sap1 – Switch-activating protein 1, Schizosaccharomyces pombe

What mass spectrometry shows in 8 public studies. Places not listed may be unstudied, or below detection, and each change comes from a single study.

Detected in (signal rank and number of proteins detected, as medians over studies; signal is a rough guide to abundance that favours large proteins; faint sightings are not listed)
- cultured cells | no. 310 of 1800 (4 studies, 260 to 510)

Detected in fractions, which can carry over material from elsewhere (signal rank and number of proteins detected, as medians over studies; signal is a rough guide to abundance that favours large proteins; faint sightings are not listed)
- cultured cells, culture medium | no. 500 of 2800 (1 study)

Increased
- Schizosaccharomyces pombe whole-cell lysates; phosphate-free medium for 8 h vs before starvation: 1.3-fold
- Schizosaccharomyces pombe whole-cell lysates; phosphate-free medium for 12 h vs before starvation: 1.3-fold

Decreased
- fission yeast p41-nmt1:slp1 cells grown in EMM; thiamine (6 h, slp1 repression) vs 0 h: 1.8-fold (n=4)

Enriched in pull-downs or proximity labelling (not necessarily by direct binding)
- anti-GFP pull-downs of MNase-solubilized chromatin from fission yeast cells; GFP-CENP-A (Cnp1) pull-down vs untagged control: 29-fold (n=4)
- anti-GFP pull-downs from fission yeast cells; Hap2-GFP pull-down vs untagged control: 20-fold (n=3)
- anti-HA pull-downs from fission yeast cells; Ino80-3HA pull-down vs untagged control: 14-fold (n=3)
- anti-GFP pull-downs from Schizosaccharomyces pombe cells; Epe1-GFP pull-down vs untagged control: 3.7-fold (n=3)